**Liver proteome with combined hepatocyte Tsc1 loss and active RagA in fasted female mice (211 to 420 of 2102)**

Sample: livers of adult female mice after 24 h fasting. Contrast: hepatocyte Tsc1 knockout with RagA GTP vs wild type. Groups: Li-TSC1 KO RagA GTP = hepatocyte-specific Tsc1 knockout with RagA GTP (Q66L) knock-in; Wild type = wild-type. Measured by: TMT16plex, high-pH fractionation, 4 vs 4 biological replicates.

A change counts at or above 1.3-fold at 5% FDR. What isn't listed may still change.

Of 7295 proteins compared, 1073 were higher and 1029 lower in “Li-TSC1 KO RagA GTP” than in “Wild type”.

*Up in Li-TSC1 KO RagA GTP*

| gene name | fold change |
| --- | --- |
| Col6a5 | 2.4× |
| Sqstm1 | 2.4× |
| Mcm3 | 2.4× |
| Rbm3 | 2.4× |
| Ugt1a7 | 2.4× |
| Pygb | 2.4× |
| Npc1l1 | 2.4× |
| Mmp8 | 2.4× |
| Igha | 2.4× |
| H2-Eb1 | 2.4× |
| Fchsd1 | 2.4× |
| Aldh1l2 | 2.3× |
| Mpo | 2.3× |
| Col12a1 | 2.3× |
| Tprn | 2.3× |
| Cbr3 | 2.3× |
| Serpinb6 | 2.3× |
| Stmn1 | 2.3× |
| C6 | 2.3× |
| Tmem176b | 2.3× |
| Pck2 | 2.3× |
| Col5a1 | 2.3× |
| Apol9b | 2.3× |
| Prelp | 2.3× |
| Atp11a | 2.3× |
| Rcn3 | 2.3× |
| Sh3bgr | 2.3× |
| Acot9/Acot10 | 2.3× |
| Cd74 | 2.3× |
| Vim | 2.3× |
| Mthfd1l | 2.3× |
| Prg2 | 2.2× |
| Niban1 | 2.2× |
| Irak3 | 2.2× |
| Serpinh1 | 2.2× |
| Csrp1 | 2.2× |
| Pigr | 2.2× |
| Col14a1 | 2.2× |
| H1-1 | 2.2× |
| Clca3a1 | 2.2× |
| Tmed3 | 2.2× |
| Myof | 2.2× |
| Tmsb15l | 2.2× |
| Krt19 | 2.2× |
| Pawr | 2.2× |
| Rhoc | 2.2× |
| H2-Ab1 | 2.2× |
| Elapor1 | 2.2× |
| Sec11c | 2.2× |
| Crybg1 | 2.2× |
| Micall2 | 2.2× |
| Ap1ar | 2.1× |
| Gsta4 | 2.1× |
| Dhrs9 | 2.1× |
| Itgam | 2.1× |
| Tagln2 | 2.1× |
| Hspb1 | 2.1× |
| Selenbp1 | 2.1× |
| Upp2 | 2.1× |
| Ace | 2.1× |
| Stbd1 | 2.1× |
| Krt7 | 2.1× |
| Col6a6 | 2.1× |
| Bgn | 2.1× |
| Sptlc2 | 2.1× |
| Spats2 | 2.1× |
| Mmp9 | 2.1× |
| Slc3a1 | 2.1× |
| Evl | 2.1× |
| Gstm1 | 2.1× |
| Tat | 2.1× |
| Jpt2 | 2.1× |
| Plscr1 | 2.1× |
| H1-5 | 2.1× |
| Ltf | 2.1× |
| Myl6 | 2.1× |
| S100a4 | 2.1× |
| Capg | 2.1× |
| Map7d1 | 2.1× |
| Uxs1 | 2.1× |
| Fbn1 | 2× |
| Tmem43 | 2× |
| Abr | 2× |
| Tgm2 | 2× |
| Cpb2 | 2× |
| Tpm1 | 2× |
| Cyp2c70 | 2× |
| Tax1bp3 | 2× |
| Gm7694 | 2× |
| Scd1/Scd3 | 2× |
| Myl12b | 2× |
| Bax | 2× |
| Lrrfip1 | 2× |
| Mpeg1 | 2× |
| Cdh1 | 2× |
| Egfl7 | 2× |
| Mfap2 | 2× |
| Tmem160 | 2× |
| H2-Q4 | 2× |
| Htatip2 | 2× |
| Myl12a | 2× |
| Lum | 2× |
| Stk10 | 2× |
| Lasp1 | 2× |
| Dpysl3 | 2× |

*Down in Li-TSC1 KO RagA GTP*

| gene | fold change |
| --- | --- |
| Ninj1 | 2.5× |
| Afm | 2.4× |
| Serpina6 | 2.4× |
| Aqp1 | 2.4× |
| Eci1 | 2.4× |
| Cyp17a1 | 2.4× |
| Csad | 2.4× |
| Hpgd | 2.4× |
| Fcn1 | 2.4× |
| Cox6a1 | 2.4× |
| Alas1 | 2.4× |
| Il1rap | 2.4× |
| St3gal5 | 2.3× |
| Aspdh | 2.3× |
| Aacs | 2.3× |
| Asgr2 | 2.3× |
| Ces1b | 2.3× |
| Decr1 | 2.3× |
| Treml1 | 2.3× |
| Gck | 2.3× |
| Tnfaip8l1 | 2.3× |
| Tspan7 | 2.3× |
| Hibadh | 2.3× |
| Ppbp | 2.3× |
| Cyp4f14 | 2.3× |
| Inhbc | 2.3× |
| Tkfc | 2.3× |
| Cyp4b1 | 2.3× |
| Abcc2 | 2.3× |
| Abcg8 | 2.3× |
| Vwa8 | 2.3× |
| Tmem143 | 2.3× |
| Paqr9 | 2.3× |
| Acsl6 | 2.3× |
| Lipa | 2.3× |
| Shmt1 | 2.2× |
| Cenpv | 2.2× |
| Cpox | 2.2× |
| Cyp2b13 | 2.2× |
| Lrat | 2.2× |
| Nin | 2.2× |
| Pip5k1a | 2.2× |
| Gys2 | 2.2× |
| Gpd2 | 2.2× |
| Elovl5 | 2.2× |
| Sult1b1 | 2.2× |
| Ca5a | 2.2× |
| Cyp2c67 | 2.2× |
| Cyp2b9 | 2.2× |
| Cd163 | 2.2× |
| Tsc1 | 2.2× |
| Acsm1 | 2.2× |
| Them4 | 2.2× |
| Lpin1 | 2.2× |
| Gp1bb | 2.2× |
| Rtf2 | 2.1× |
| Ighv1-11 | 2.1× |
| Pdzk1 | 2.1× |
| Etfdh | 2.1× |
| Ugp2 | 2.1× |
| Cyp2c40 | 2.1× |
| Pi16 | 2.1× |
| Acadl | 2.1× |
| Ugt3a1 | 2.1× |
| Amy1 | 2.1× |
| Slc16a7 | 2.1× |
| Abcd3 | 2.1× |
| Fads2 | 2.1× |
| Adipoq | 2.1× |
| Bpifa2 | 2.1× |
| Inmt | 2.1× |
| Inhca | 2.1× |
| Acaa2 | 2.1× |
| Hsd17b11 | 2.1× |
| Gm4952 | 2.1× |
| Hacl1 | 2.1× |
| Zfp60 | 2.1× |
| Calcrl | 2.1× |
| Cpt2 | 2× |
| Alkbh6 | 2× |
| Prodh2 | 2× |
| Hgfac | 2× |
| Pank1 | 2× |
| Ehd3 | 2× |
| Ugt1a9 | 2× |
| Fgd4 | 2× |
| Dpys | 2× |
| Hsd11b1 | 2× |
| Akr1c6 | 2× |
| Gk | 2× |
| Rdh16f2 | 2× |
| Pygl | 2× |
| Gypc | 2× |
| Abhd6 | 2× |
| Itgb3 | 2× |
| Pdcd4 | 2× |
| Etfa | 2× |
| Dmgdh | 2× |
| Ugt1a1 | 2× |
| Aldh9a1 | 2× |
| Hbq1b | 2× |
| Irs1 | 2× |
| Apoa1 | 1.9× |
| Cyp3a25 | 1.9× |
| Abcd2 | 1.9× |